Homo sapiens SETX Probable helicase senataxin (entries 1 to 210 of 420)

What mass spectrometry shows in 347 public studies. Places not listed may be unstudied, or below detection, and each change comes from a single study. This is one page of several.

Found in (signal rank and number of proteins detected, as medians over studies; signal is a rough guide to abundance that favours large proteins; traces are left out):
RC-K8 cells; no. 180 of 7800 (1 study)
OCI-Ly1 cells; no. 520 of 7900 (1 study)
skull bone marrow; no. 410 of 4300 (1 study)
vertebra bone marrow; no. 480 of 5400 (1 study)
pelvis bone marrow; no. 510 of 5500 (1 study)
pelvis; no. 560 of 5400 (1 study)
D283 Med cells; no. 920 of 9600 (1 study)
K029A cells; no. 780 of 6600 (1 study)
renal proximal tubular epithelial cells (Homo sapiens with BK polyomavirus); no. 830 of 7500 (1 study)
renal proximal tubular epithelial cells; no. 830 of 7500 (1 study)
vertebra; no. 730 of 5700 (1 study)
skull; no. 690 of 5100 (1 study)
urothelial cells (Homo sapiens with BK polyomavirus); no. 930 of 7500 (1 study)
urothelial cells; no. 970 of 7500 (1 study)
JJN-3 cells; no. 1100 of 8400 (1 study)
BT-20 cells; no. 1100 of 8100 (1 study)
NALM-6 cells; no. 1200 of 8100 (1 study)
NCI-H929 cells; no. 1200 of 8500 (1 study)
gastric cancer cell lines; no. 1200 of 7500 (1 study)
SaOS-2 cells; no. 1100 of 7000 (1 study)
SEM cells; no. 1300 of 8100 (1 study)
KBM-7 cells; no. 1300 of 7500 (1 study)
KYSE-270 cells; no. 1400 of 8300 (1 study)
naive pluripotent stem cells; no. 1000 of 4300 (1 study)
testis; no. 1200 of 5700 (1 study)
RS4;11 cells; no. 1200 of 5800 (1 study)
embryoid bodies; no. 1400 of 7200 (1 study)
THP-1 macrophages (Homo sapiens with Vaccinia virus); no. 1400 of 7200 (1 study)
head and neck squamous cell carcinoma tumor; no. 1700 of 9200 (1 study)
MEL202 R625G-DEG cells; no. 1500 of 7900 (1 study)
SNU-C5 cells (Homo sapiens with Escherichia coli); no. 1700 of 9100 (1 study)
RKO cells; no. 1600 of 7100 (4 studies, 400 to 2200)
trophectoderm-like cells; no. 1700 of 8600 (1 study)
SET-2 cells; no. 1400 of 5900 (1 study)
HaCaT cells; no. 1700 of 8400 (3 studies, 1700 to 4400)
LS1034 cells; no. 1700 of 7900 (1 study)
T-ALL cells; no. 1700 of 7500 (1 study)
cancer cell lines; no. 1600 of 6900 (2 studies, 1400 to 1800)
U-87 MG cells; no. 1700 of 7400 (1 study)
SNU-C5 cells; no. 1800 of 8000 (1 study)
NB4 cells; no. 1600 of 6000 (1 study)
1321N1 cells; no. 2200 of 11000 (1 study)
OCI-AML3 cells; no. 1600 of 6000 (1 study)
MM6 cells; no. 1700 of 5900 (1 study)
iPSC-derived myoblasts; no. 1700 of 5700 (1 study)
AsPC-1 cells; no. 1200 of 2500 (1 study)
ML-2 cells; no. 1800 of 5800 (1 study)
PLB-985 cells; no. 1800 of 5900 (1 study)
kidney tubular epithelial cells; no. 2300 of 9200 (1 study)
SKM-1 cells; no. 1900 of 6000 (1 study)
SK-MEL-28 cells; no. 2600 of 11000 (1 study)
ARPE-19 cells; no. 2300 of 8300 (1 study)
Mono-Mac-6 cells; no. 1900 of 6000 (1 study)
EOL-1 cells; no. 1900 of 5900 (1 study)
MEG-01 cells; no. 2200 of 7400 (1 study)
KG-1a cells; no. 2000 of 6000 (1 study)
bone marrow plasma cells; no. 2000 of 5900 (1 study)
MCF7 cells; no. 2200 of 6900 (13 studies, middle half 1500 to 4300)
A549 cells (Homo sapiens with Influenza A virus); no. 2500 of 8600 (3 studies, 2000 to 2700)
UT-7 cells; no. 2000 of 5900 (1 study)
TEX cells; no. 2200 of 6800 (1 study)
22Rv1 cells; no. 2100 of 6200 (2 studies, 1900 to 2400)
LM2 cells; no. 2300 of 7400 (1 study)
HEL92.1.7 cells; no. 2100 of 5800 (1 study)
cancer-associated fibroblasts; no. 2200 of 6400 (1 study)
TIG-3 cells; no. 2300 of 6700 (1 study)
KG-1 cells; no. 2200 of 6000 (1 study)
Caco-2 cells; no. 2400 of 7100 (2 studies, 200 to 4700)
HL-60 cells; no. 2200 of 5800 (2 studies, 1500 to 2900)
OCI-AML2 cells; no. 2300 of 6100 (1 study)
A549-ACE2 cells (Homo sapiens with Severe acute respiratory syndrome-related coronavirus); no. 2300 of 5700 (1 study)
foreskin fibroblasts; no. 2500 of 7200 (1 study)
HUVEC-CS cells; no. 2300 of 5900 (1 study)
LS180 cells; no. 3200 of 11000 (1 study)
SD-1 cells; no. 2300 of 5700 (1 study)
peripheral blood leukemia cells; no. 2300 of 5800 (1 study)
CD34+ hematopoietic stem/progenitor cells; no. 2600 of 7000 (1 study)
OVCAR-8 cells; no. 2500 of 6300 (2 studies, 1200 to 3700)
iPSC-derived microglia; no. 2500 of 6500 (1 study)
SIG-M5 cells; no. 2400 of 5800 (1 study)
glioma stem cells; no. 2900 of 8500 (2 studies, 1000 to 4800)
low-grade serous ovarian cancer cells; no. 1800 of 3400 (1 study)
THP-1 cells; no. 2400 of 5900 (5 studies, 2000 to 2800)
VCaP cells; no. 2500 of 6300 (2 studies, 1900 to 3100)
fibroblasts (Homo sapiens with Murine respirovirus); no. 2700 of 7300 (1 study)
THP-1 macrophages; no. 2500 of 6300 (2 studies, 1300 to 3800)
BT-474 cells; no. 2500 of 6100 (3 studies, 1500 to 3200)
BT-549 cells; no. 2800 of 7200 (2 studies, 1200 to 4300)
HMy2.C1R cells; no. 2900 of 7700 (1 study)
OCI-AML5 cells; no. 2500 of 5900 (1 study)
monocytes; no. 1900 of 3400 (1 study)
fibroblasts; no. 2800 of 7300 (1 study)
GAMG cells; no. 2800 of 7000 (2 studies, 1600 to 3900)
A-498 cells; no. 2900 of 7400 (1 study)
DAOY cells; no. 2800 of 7000 (1 study)
Ishikawa cells; no. 2800 of 6800 (1 study)
HEK293 cells; no. 3100 of 8200 (12 studies, middle half 2400 to 4000)
SCC13 cells; no. 2200 of 4400 (1 study)
sperm; no. 2400 of 5000 (1 study)
iPSC-derived cardiomyocytes; no. 3200 of 8600 (2 studies, 1300 to 5000)
MCF7 and T47D cells; no. 3000 of 7400 (1 study)
embryonic stem cells; no. 3100 of 8000 (4 studies, 1500 to 3400)
Huh7 cells; no. 3000 of 7400 (5 studies, 2200 to 5800)
TT cells; no. 3200 of 8100 (1 study)
mesenchymal stem cells; no. 2900 of 6900 (2 studies, 2000 to 3800)
LP-1 cells; no. 3200 of 8100 (1 study)
Merkel cell carcinoma xenograft tumor (Homo sapiens with Mus musculus); no. 3700 of 11000 (1 study)
iPSC-derived neural cells; no. 3300 of 8300 (1 study)
NB1 cells; no. 3300 of 8300 (2 studies, 2300 to 4400)
A673 cells; no. 2800 of 5900 (2 studies, 1500 to 4200)
prostate cancer cells; no. 3400 of 8400 (2 studies, 2100 to 4600)
MIA PaCa-2 cells; no. 3000 of 6500 (6 studies, 1300 to 5000)
hTERT RPE-1 cells; no. 3100 of 7100 (1 study)
iPSC-derived astrocytes (Homo sapiens with JC polyomavirus); no. 3300 of 7600 (1 study)
OPM-2 cells; no. 3400 of 8100 (1 study)
tonsil; no. 2700 of 5000 (1 study)
Huh7 cells (Homo sapiens with MERS coronavirus); no. 3100 of 6900 (1 study)
Kasumi-1 cells; no. 2900 of 5900 (1 study)
NT2-D1 cells; no. 2700 of 5000 (1 study)
HCT116 cells; no. 3100 of 6500 (16 studies, middle half 1800 to 3700)
kidney; no. 3100 of 6400 (1 study)
MV4-11 cells; no. 3400 of 7700 (2 studies, 2400 to 4400)
HT-1080 cells; no. 3600 of 8500 (2 studies, 3400 to 3800)
LM3 cells; no. 2900 of 5300 (1 study)
peripheral blood mononuclear cells; no. 3100 of 6100 (4 studies, 640 to 4200)
cultured cancer cells; no. 3600 of 8300 (1 study)
WM239A cells; no. 3400 of 7200 (1 study)
NCI-H1568 cells; no. 3400 of 7200 (1 study)
skeletal muscle; no. 2900 of 5100 (1 study)
granulosa cells; no. 2700 of 4600 (1 study)
A549 cells; no. 3500 of 7400 (11 studies, middle half 2600 to 4000)
SUM159PT cells; no. 3200 of 6400 (3 studies, 2300 to 3900)
SK-N-BE(2) cells; no. 3100 of 6000 (1 study)
T-REx-293 cells; no. 3800 of 8900 (1 study)
bile duct; no. 2800 of 4600 (1 study)
MDA-MB-231-LM2 cells; no. 3000 of 5600 (1 study)
A549-ACE2 cells (Homo sapiens with Severe acute respiratory syndrome coronavirus 2); no. 3200 of 6000 (2 studies, 2100 to 4200)
MOLT-4 cells; no. 3100 of 5600 (2 studies, 2500 to 3600)
MDA-MB-231 cells; no. 3500 of 7000 (9 studies, middle half 3000 to 3800)
RCC4 cells; no. 3300 of 6300 (1 study)
DKFZ-BT40 cells; no. 3100 of 5600 (1 study)
MDA-MB-468 cells; no. 3400 of 6700 (3 studies, 2400 to 4100)
melanoma cells; no. 3600 of 7400 (1 study)
cervical squamous cell carcinoma cells; no. 3300 of 6300 (1 study)
T2 cells; no. 2900 of 4700 (1 study)
Ramos cells; no. 3500 of 6700 (2 studies, 3100 to 3900)
CD4+ T cells; no. 3800 of 7700 (2 studies, 3700 to 3800)
SW480 cells; no. 3600 of 6900 (7 studies, 3200 to 4700)
U937 cells; no. 3700 of 7300 (1 study)
PANC-1 cells; no. 3600 of 6800 (2 studies, 3000 to 4200)
K562 cells; no. 3800 of 7600 (10 studies, middle half 3000 to 4600)
iPSC-derived retinal pigment epithelium; no. 3800 of 7600 (1 study)
KM12 cells; no. 3300 of 5500 (2 studies, 2600 to 3900)
HPAC cells; no. 3500 of 6100 (1 study)
THP-1 cells (Homo sapiens with Semliki Forest virus); no. 3100 of 4900 (1 study)
DKFZ-BT66 cells; no. 3400 of 5700 (1 study)
induced pluripotent stem cells; no. 4000 of 7900 (8 studies, middle half 3500 to 4500)
HepG2 cells; no. 4100 of 7900 (6 studies, 2300 to 5500)
HFFF-TERT fibroblasts; no. 3800 of 6900 (2 studies, 3600 to 4000)
SK-MEL-147 cells; no. 4100 of 8000 (1 study)
T47D cells; no. 3600 of 6200 (2 studies, 3200 to 4100)
HEK293T cells; no. 3900 of 7300 (7 studies, 2500 to 5900)
HaCaT cells (Homo sapiens with Human alphaherpesvirus 1); no. 3700 of 6600 (1 study)
HT-29 cells; no. 4200 of 8300 (4 studies, 1100 to 4600)
colorectal cancer organoids; no. 3700 of 6200 (1 study)
MOLM-13 cells; no. 4100 of 7600 (2 studies, 3000 to 5200)
A549 cells (Homo sapiens with Simian adenovirus Y25 with Severe acute respiratory syndrome coronavirus 2); no. 3800 of 6400 (1 study)
HAP1 cells; no. 4000 of 7200 (7 studies, 2100 to 5300)
mesangial cells; no. 3900 of 6800 (1 study)
giant cell tumor of bone cells; no. 4000 of 7000 (1 study)
ERα-CALUX cells; no. 3300 of 4700 (1 study)
SU.86.86 cells; no. 4200 of 7900 (1 study)
LX-2 cells; no. 4100 of 7300 (2 studies, 3600 to 4600)
iPSC-derived midbrain progenitor cells; no. 3900 of 6700 (1 study)
HFFF-TERT fibroblasts (Homo sapiens with Vaccinia virus); no. 4000 of 6900 (2 studies)
SH-SY5Y cells; no. 4400 of 8600 (8 studies, middle half 2800 to 4800)
Flp-In T-REx 293 cells; no. 4400 of 8300 (1 study)
valve interstitial cells; no. 4200 of 7600 (1 study)
microglia; no. 4100 of 7200 (1 study)
CD4+CCR6+ T cells; no. 3400 of 5000 (1 study)
T24 cells; no. 4200 of 7700 (2 studies, 3800 to 4700)
Mast97 cells; no. 4500 of 8700 (1 study)
HFFF-TERT fibroblasts (Homo sapiens with human cytomegalovirus); no. 4100 of 7300 (1 study)
N/TERT-1 keratinocytes; no. 4000 of 6900 (1 study)
lymphoma cell lines; no. 4600 of 9100 (1 study)
LNCaP AI cells; no. 4000 of 6700 (1 study)
MCF10A cells; no. 3600 of 5600 (3 studies, 1300 to 6400)
MD55A3 cells; no. 4300 of 7700 (1 study)
U2OS cells; no. 4300 of 7500 (8 studies, middle half 3300 to 4700)
DLD-1 cells; no. 4800 of 9300 (2 studies, 4500 to 5100)
MAST109 cells; no. 4600 of 8700 (1 study)
SK-BR-3 cells; no. 3700 of 5600 (1 study)
A549-ACE2 cells; no. 3800 of 6000 (2 studies, 3700 to 4000)
skin fibroblasts; no. 4000 of 6500 (2 studies, 1900 to 6100)
BLM cells; no. 4400 of 7700 (1 study)
lung; no. 5000 of 9800 (2 studies, 4500 to 5400)
PL-21 cells; no. 3800 of 5700 (1 study)
pluripotent stem cells; no. 3800 of 5600 (1 study)
osteosarcoma cells; no. 4300 of 7100 (1 study)
SW620 cells; no. 4400 of 7300 (2 studies, 4100 to 4600)
KCNR cells; no. 4800 of 8700 (1 study)
KM12L4a cells; no. 3900 of 5600 (1 study)
GP2d cells; no. 4100 of 6200 (1 study)
bone marrow mesenchymal stem cells; no. 4300 of 7100 (1 study)
Jurkat cells; no. 4500 of 7600 (4 studies, 1100 to 5300)
SK-MEL-2 cells; no. 4700 of 8000 (1 study)
hESC-derived organoids; no. 4400 of 7200 (1 study)
cultured adipocytes; no. 4100 of 6000 (1 study)
glioblastoma cells; no. 4900 of 8700 (2 studies, 2700 to 7100)
CD8+ CAR-T cells; no. 4200 of 6400 (1 study)